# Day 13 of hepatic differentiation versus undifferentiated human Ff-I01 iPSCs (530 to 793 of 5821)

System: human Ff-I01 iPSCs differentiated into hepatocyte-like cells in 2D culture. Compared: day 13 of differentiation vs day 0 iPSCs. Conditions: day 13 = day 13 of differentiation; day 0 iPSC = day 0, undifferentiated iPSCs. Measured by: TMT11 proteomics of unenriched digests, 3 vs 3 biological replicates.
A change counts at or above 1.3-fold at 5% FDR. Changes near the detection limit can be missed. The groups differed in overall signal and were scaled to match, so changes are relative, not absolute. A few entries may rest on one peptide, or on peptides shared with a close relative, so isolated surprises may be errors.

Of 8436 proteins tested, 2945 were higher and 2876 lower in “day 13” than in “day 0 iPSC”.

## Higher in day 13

| Gene name | Name | Factor |
| --- | --- | --- |
| PHF24 | PHD finger protein 24 | 10x |
| ARMC5 | Armadillo repeat-containing protein 5 | 10x |
| SLC6A4 | Sodium-dependent serotonin transporter | 10x |
| SERPINI1 | Neuroserpin | 10x |
| S100A13 | Protein S100-A13 | 9.8x |
| TIMP3 | Metalloproteinase inhibitor 3 | 9.8x |
| SFT2D2 | Vesicle transport protein SFT2B | 9.7x |
| MERTK | Receptor protein-tyrosine kinase | 9.7x |
| ADIPOR1 | Adiponectin receptor protein 1 | 9.6x |
| SLC49A4 | Solute carrier family 49 member 4 | 9.6x |
| SLC25A44 | Solute carrier family 25 member 44 | 9.6x |
| ACAN | Aggrecan core protein | 9.6x |
| NEU1 | Sialidase-1 | 9.6x |
| SLC25A18 | Mitochondrial glutamate carrier 2 | 9.6x |
| LEFTY2 | Left-right determination factor 2 | 9.5x |
| DENND2C | DENN domain-containing protein 2C | 9.3x |
| CDKN1C | Cyclin-dependent kinase inhibitor 1C | 9.2x |
| PORCN | Protein-serine O-palmitoleoyltransferase porcupine | 9.2x |
| PDIA5 | Protein disulfide-isomerase A5 | 9.1x |
| PRSS35 | Inactive serine protease 35 | 9.1x |
| DPEP1 | Dipeptidase 1 | 9.1x |
| SGPP1 | Sphingosine-1-phosphate phosphatase 1 | 9.1x |
| LPGAT1 | Acyl-CoA:lysophosphatidylglycerol acyltransferase 1 | 9.1x |
| ASPH | Aspartyl/asparaginyl beta-hydroxylase | 9.1x |
| GSTK1 | Glutathione S-transferase kappa 1 | 9.1x |
| SERPINA5 | Plasma serine protease inhibitor | 9.1x |
| AGXT2 | Alanine--glyoxylate aminotransferase 2, mitochondrial | 9x |
| TBC1D10A | TBC1 domain family member 10A | 9x |
| SSFA2 | Sperm-specific antigen 2 | 9x |
| MPC2 | Mitochondrial pyruvate carrier 2 | 9x |
| TMEM141 | Transmembrane protein 141 | 9x |
| TPP1 | Tripeptidyl-peptidase 1 | 9x |
| ALDH1L1 | Cytosolic 10-formyltetrahydrofolate dehydrogenase | 8.9x |
| CA2 | Carbonic anhydrase 2 | 8.9x |
| HNF1A | Hepatocyte nuclear factor 1-alpha | 8.9x |
| SERPINB11 | Serpin family B member 11 | 8.8x |
| FABP1 | Fatty acid-binding protein, liver | 8.8x |
| STX12 | Syntaxin-12 | 8.8x |
| POMC | Pro-opiomelanocortin | 8.8x |
| ADARB1 | Double-stranded RNA-specific editase 1 | 8.8x |
| CFI | Complement factor I | 8.7x |
| MMP15 | Matrix metalloproteinase-15 | 8.7x |
| SSR1 | Translocon-associated protein subunit alpha | 8.7x |
| VASN | Vasorin | 8.7x |
| CRAT | Carnitine O-acetyltransferase | 8.7x |
| BET1L | BET1-like protein | 8.6x |
| CMTM4 | CKLF-like MARVEL transmembrane domain-containing protein 4 | 8.6x |
| SPOCK3 | Testican-3 | 8.6x |
| CERS2 | Ceramide synthase 2 | 8.5x |
| CD63 | Tetraspanin | 8.5x |
| RHOC | Rho-related GTP-binding protein RhoC | 8.4x |
| PID1 | PTB-containing, cubilin and LRP1-interacting protein | 8.4x |
| TRIQK | Triple QxxK/R motif-containing protein | 8.4x |
| SLC1A3 | Excitatory amino acid transporter 1 | 8.4x |
| OCLN | Occludin | 8.3x |
| HSD17B11 | Estradiol 17-beta-dehydrogenase 11 | 8.3x |
| DCBLD1 | Discoidin, CUB and LCCL domain-containing protein 1 | 8.3x |
| TSPAN14 | Tetraspanin-14 | 8.3x |
| H1-0 | Histone H1.0 | 8.3x |
| ARL15 | ADP-ribosylation factor-like protein 15 | 8.3x |
| SOWAHB | Ankyrin repeat domain-containing protein SOWAHB | 8.3x |
| PRXL2A | Peroxiredoxin-like 2A | 8.3x |
| DIO3 | Thyroxine 5-deiodinase | 8.3x |
| STX3 | Syntaxin-3 | 8.2x |
| TSPAN9 | Tetraspanin | 8.2x |
| HSPA12A | Heat shock 70 kDa protein 12A | 8.2x |
| P4HB | Protein disulfide-isomerase | 8.2x |
| ELFN1 | Protein ELFN1 | 8.2x |
| CAMK2D | Calcium/calmodulin-dependent protein kinase type II subunit delta | 8.2x |
| PLCD1 | 1-phosphatidylinositol 4,5-bisphosphate phosphodiesterase delta-1 | 8.2x |
| CPN2 | Carboxypeptidase N subunit 2 | 8.2x |
| MBP | Myelin basic protein | 8.1x |
| MBNL1 | Muscleblind-like protein 1 | 8.1x |
| ASGR2 | Asialoglycoprotein receptor 2 | 8.1x |
| CHST13 | Carbohydrate sulfotransferase 13 | 8.1x |
| SCARB2 | Lysosome membrane protein 2 | 8.1x |
| LRP10 | Low-density lipoprotein receptor-related protein 10 | 8x |
| STIM1 | Stromal interaction molecule 1 | 8x |
| AK4 | Adenylate kinase 4, mitochondrial | 8x |
| KIF26B | Kinesin-like protein | 8x |
| SULF2 | Extracellular sulfatase Sulf-2 | 8x |
| PLCE1 | 1-phosphatidylinositol 4,5-bisphosphate phosphodiesterase epsilon-1 | 8x |
| ENPP2 | Ectonucleotide pyrophosphatase/phosphodiesterase family member 2 | 8x |
| EPCAM | Epithelial cell adhesion molecule | 7.9x |
| ATP6V0A1 | V-type proton ATPase 116 kDa subunit a isoform 1 | 7.9x |
| PURA | Transcriptional activator protein Pur-alpha | 7.9x |
| ANGPTL3 | Angiopoietin-related protein 3 | 7.8x |
| TECR | Very-long-chain enoyl-CoA reductase | 7.8x |
| TFF1 | Trefoil factor 1 | 7.8x |
| COBL | Protein cordon-bleu | 7.8x |
| COL1A1 | Collagen alpha-1(I) chain | 7.8x |
| SEC61G | Protein transport protein Sec61 subunit gamma | 7.7x |
| AGMAT | Guanidino acid hydrolase, mitochondrial | 7.7x |
| LRRC1 | Leucine-rich repeat-containing protein 1 | 7.7x |
| SLC16A2 | Monocarboxylate transporter 8 | 7.7x |
| AGPAT1 | 1-acyl-sn-glycerol-3-phosphate acyltransferase alpha | 7.6x |
| ACOX3 | Peroxisomal acyl-coenzyme A oxidase 3 | 7.6x |
| ADAM9 | Disintegrin and metalloproteinase domain-containing protein 9 | 7.6x |
| SLC17A5 | Sialin | 7.6x |
| BAMBI | BMP and activin membrane-bound inhibitor homolog | 7.5x |
| SPINT2 | Kunitz-type protease inhibitor 2 | 7.5x |
| TRPV4 | Transient receptor potential cation channel subfamily V member 4 | 7.5x |
| SLC25A16 | Solute carrier family 25 member 16 | 7.5x |
| ITGA5 | Integrin alpha-5 | 7.5x |
| CER1 | Cerberus | 7.4x |
| DPP7 | Dipeptidyl peptidase 2 | 7.4x |
| PRADC1 | Protease-associated domain-containing protein 1 | 7.4x |
| FUCA1 | Tissue alpha-L-fucosidase | 7.4x |
| FGFR4 | Fibroblast growth factor receptor 4 | 7.4x |
| UTRN | Utrophin | 7.3x |
| SLC39A14 | Metal cation symporter ZIP14 | 7.3x |
| YIPF5 | Protein YIPF5 | 7.3x |
| NAALAD2 | N-acetylated-alpha-linked acidic dipeptidase 2 | 7.3x |
| COLGALT1 | Procollagen galactosyltransferase 1 | 7.3x |
| ENTPD7 | Ectonucleoside triphosphate diphosphohydrolase 7 | 7.3x |
| ITM2B | Integral membrane protein 2B | 7.3x |
| ANO10 | Anoctamin-10 | 7.3x |
| TMEM245 | Transmembrane protein 245 | 7.2x |
| WLS | Protein wntless homolog | 7.2x |
| NOSTRIN | Nostrin | 7.2x |
| PKP3 | Plakophilin-3 | 7.2x |
| GDF15 | Growth/differentiation factor 15 | 7.2x |
| NDRG1 | Protein NDRG1 | 7.2x |
| LRP1 | Prolow-density lipoprotein receptor-related protein 1 | 7.2x |
| PTPRF | Receptor-type tyrosine-protein phosphatase F | 7.2x |
| DNAJC3 | DnaJ homolog subfamily C member 3 | 7.2x |
| SLC25A42 | Mitochondrial coenzyme A transporter SLC25A42 | 7.1x |
| GPRC5C | G-protein coupled receptor family C group 5 member C | 7.1x |
| SLC2A13 | Proton myo-inositol cotransporter | 7.1x |
| CTSH | Pro-cathepsin H | 7.1x |
| RNF17 | RING finger protein 17 | 7.1x |
| ATP9A | Probable phospholipid-transporting ATPase IIA | 7.1x |

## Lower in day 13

| Symbol | Protein | Factor |
| --- | --- | --- |
| RNASEH2A | Ribonuclease H2 subunit A | 6.1x |
| FAM117B | Protein FAM117B | 6.1x |
| TARS1 | Threonine--tRNA ligase 1, cytoplasmic | 6x |
| FAM64A | Protein FAM64A | 6x |
| HSPBP1 | Hsp70-binding protein 1 | 6x |
| HMGN5 | High mobility group nucleosome-binding domain-containing protein 5 | 6x |
| YBX3 | Y-box-binding protein 3 | 6x |
| MME | Neprilysin | 6x |
| CDCA2 | Cell division cycle-associated protein 2 | 6x |
| FBXO21 | F-box only protein 21 | 6x |
| VCL | Vinculin | 5.9x |
| CACYBP | Calcyclin-binding protein | 5.9x |
| ANP32E | Acidic leucine-rich nuclear phosphoprotein 32 family member E | 5.9x |
| STK39 | STE20/SPS1-related proline-alanine-rich protein kinase | 5.9x |
| TTI2 | TELO2-interacting protein 2 | 5.9x |
| BIRC5 | Baculoviral IAP repeat-containing protein 5 | 5.8x |
| CSRP1 | Cysteine and glycine-rich protein 1 | 5.8x |
| GIPC3 | PDZ domain-containing protein GIPC3 | 5.8x |
| TTC9 | Tetratricopeptide repeat protein 9A | 5.8x |
| ARHGEF4 | Rho guanine nucleotide exchange factor 4 | 5.8x |
| ADSS2 | Adenylosuccinate synthetase isozyme 2 | 5.8x |
| NCAPG2 | Condensin-2 complex subunit G2 | 5.8x |
| KIF15 | Kinesin-like protein KIF15 | 5.8x |
| DHPS | Deoxyhypusine synthase | 5.7x |
| ADSL | Adenylosuccinate lyase | 5.7x |
| TGS1 | Trimethylguanosine synthase | 5.7x |
| FBP1 | Fructose-1,6-bisphosphatase 1 | 5.7x |
| NCDN | Neurochondrin | 5.7x |
| ENO2 | Gamma-enolase | 5.7x |
| DTX3 | Probable E3 ubiquitin-protein ligase DTX3 | 5.7x |
| SPRY4 | Protein sprouty homolog 4 | 5.7x |
| DTWD1 | tRNA-uridine aminocarboxypropyltransferase 1 | 5.6x |
| DNMT3B | DNA (cytosine-5)-methyltransferase 3B | 5.6x |
| NACA | Nascent polypeptide-associated complex subunit alpha | 5.6x |
| NUSAP1 | Nucleolar and spindle-associated protein 1 | 5.6x |
| MTBP | Mdm2-binding protein | 5.6x |
| TMSB4X | Thymosin beta-4 | 5.6x |
| QSER1 | Glutamine and serine-rich protein 1 | 5.6x |
| PMS1 | PMS1 protein homolog 1 | 5.6x |
| ZMAT4 | Zinc finger matrin-type protein 4 | 5.6x |
| ZWINT | Outer kinetochore KNL1 complex subunit ZWINT | 5.6x |
| HAUS1 | HAUS augmin-like complex subunit 1 | 5.6x |
| ADSS1 | Adenylosuccinate synthetase isozyme 1 | 5.6x |
| CHAF1A | Chromatin assembly factor 1 subunit A | 5.6x |
| ARFGEF3 | Brefeldin A-inhibited guanine nucleotide-exchange protein 3 | 5.5x |
| KLRG2 | Killer cell lectin-like receptor subfamily G member 2 | 5.5x |
| CALB1 | Calbindin | 5.5x |
| NUDT15 | Nucleotide triphosphate diphosphatase NUDT15 | 5.5x |
| AAMP | Angio-associated migratory cell protein | 5.5x |
| CENPF | Centromere protein F | 5.5x |
| HSPH1 | Heat shock protein 105 kDa | 5.5x |
| DCLK1 | Serine/threonine-protein kinase DCLK1 | 5.4x |
| MAP2 | Microtubule-associated protein 2 | 5.4x |
| CAND2 | Cullin-associated NEDD8-dissociated protein 2 | 5.4x |
| QTRT1 | Queuine tRNA-ribosyltransferase catalytic subunit 1 | 5.4x |
| GABRB3 | Gamma-aminobutyric acid receptor subunit beta-3 | 5.4x |
| RBPMS2 | RNA-binding protein with multiple splicing 2 | 5.4x |
| RAVER1 | Ribonucleoprotein PTB-binding 1 | 5.4x |
| DUSP16 | Dual specificity protein phosphatase 16 | 5.4x |
| PSMG4 | Proteasome assembly chaperone 4 | 5.4x |
| TSEN2 | tRNA-splicing endonuclease subunit Sen2 | 5.3x |
| NIBAN1 | Protein Niban 1 | 5.3x |
| ATIC | Bifunctional purine biosynthesis protein ATIC | 5.3x |
| SMPDL3B | Acid sphingomyelinase-like phosphodiesterase 3b | 5.3x |
| CSE1L | Exportin-2 | 5.3x |
| CDCA8 | Borealin | 5.3x |
| IVNS1ABP | Influenza virus NS1A-binding protein | 5.2x |
| IPO4 | Importin-4 | 5.2x |
| HAT1 | Histone acetyltransferase type B catalytic subunit | 5.2x |
| FABP3 | Fatty acid-binding protein, heart | 5.2x |
| CHN1 | N-chimaerin | 5.2x |
| LTA4H | Leukotriene A-4 hydrolase | 5.2x |
| FABP5 | Fatty acid-binding protein 5 | 5.2x |
| ZC4H2 | Zinc finger C4H2 domain-containing protein | 5.2x |
| OSBPL1A | Oxysterol-binding protein-related protein 1 | 5.2x |
| CFAP298 | Cilia- and flagella-associated protein 298 | 5.1x |
| EFS | Embryonal Fyn-associated substrate | 5.1x |
| TRIP13 | Pachytene checkpoint protein 2 homolog | 5.1x |
| BBLN | Bublin coiled-coil protein | 5.1x |
| DOHH | Deoxyhypusine hydroxylase | 5.1x |
| HAUS4 | HAUS augmin-like complex subunit 4 | 5.1x |
| DPYSL5 | Dihydropyrimidinase-related protein 5 | 5.1x |
| SLC29A1 | Equilibrative nucleoside transporter 1 | 5.1x |
| RIC8B | Synembryn-B | 5.1x |
| CKAP2L | Cytoskeleton-associated protein 2-like | 5.1x |
| FRAT2 | GSK-3-binding protein FRAT2 | 5.1x |
| FXYD6 | FXYD domain-containing ion transport regulator 6 | 5.1x |
| METTL1 | tRNA (guanine-N(7)-)-methyltransferase | 5x |
| POLD2 | DNA polymerase delta subunit 2 | 5x |
| PRKAR2B | cAMP-dependent protein kinase type II-beta regulatory subunit | 5x |
| SMYD5 | Protein-lysine N-trimethyltransferase SMYD5 | 5x |
| CHTF8 | Chromosome transmission fidelity protein 8 homolog | 5x |
| SAMHD1 | Deoxynucleoside triphosphate triphosphohydrolase SAMHD1 | 5x |
| CHTF18 | Chromosome transmission fidelity protein 18 homolog | 5x |
| POLD3 | DNA polymerase delta subunit 3 | 5x |
| UBE2G1 | Ubiquitin-conjugating enzyme E2 G1 | 5x |
| RMI1 | RecQ-mediated genome instability protein 1 | 5x |
| CTBP2 | C-terminal-binding protein 2 | 4.9x |
| SMC4 | Structural maintenance of chromosomes protein 4 | 4.9x |
| KIAA1143 | Uncharacterized protein KIAA1143 | 4.9x |
| DNAAF2 | Protein kintoun | 4.9x |
| EIF5A | Eukaryotic translation initiation factor 5A-1 | 4.9x |
| STK4 | Serine/threonine-protein kinase 4 | 4.9x |
| FIGNL1 | Fidgetin-like protein 1 | 4.9x |
| AKR1C1 | Aldo-keto reductase family 1 member C1 | 4.9x |
| PTGR2 | Prostaglandin reductase 2 | 4.9x |
| CTPS1 | CTP synthase 1 | 4.9x |
| DNMT1 | DNA (cytosine-5)-methyltransferase 1 | 4.9x |
| RPAIN | RPA-interacting protein | 4.9x |
| PAFAH1B3 | Platelet-activating factor acetylhydrolase IB subunit alpha1 | 4.8x |
| GPR75-ASB3 | Ankyrin repeat and SOCS box protein 3 | 4.8x |
| CAD | CAD protein | 4.8x |
| METTL5 | Methyltransferase-like protein 5 | 4.8x |
| IPO11 | Importin-11 | 4.8x |
| SSNA1 | Microtubule nucleation factor SSNA1 | 4.8x |
| PYGM | Glycogen phosphorylase, muscle form | 4.8x |
| ATXN3 | Ataxin-3 | 4.8x |
| CENPK | Centromere protein K | 4.8x |
| LRIG1 | Leucine-rich repeats and immunoglobulin-like domains protein 1 | 4.8x |
| TSR1 | Pre-rRNA-processing protein TSR1 homolog | 4.8x |
| YARS1 | Tyrosine--tRNA ligase, cytoplasmic | 4.8x |
| ZNF268 | Zinc finger protein 10 | 4.8x |
| PCM1 | Pericentriolar material 1 protein | 4.8x |
| MAT2A | S-adenosylmethionine synthase isoform type-2 | 4.8x |
| PASK | PAS domain-containing serine/threonine-protein kinase | 4.8x |
| CETN3 | Centrin-3 | 4.7x |
| APOBEC3C | DNA dC->dU-editing enzyme APOBEC-3C | 4.7x |
| TRAF5 | TNF receptor-associated factor 5 | 4.7x |
| PBK | Lymphokine-activated killer T-cell-originated protein kinase | 4.7x |
| UCK2 | Uridine-cytidine kinase 2 | 4.7x |
| GTPBP1 | GTP-binding protein 1 | 4.7x |
| ALDOA | Fructose-bisphosphate aldolase A | 4.7x |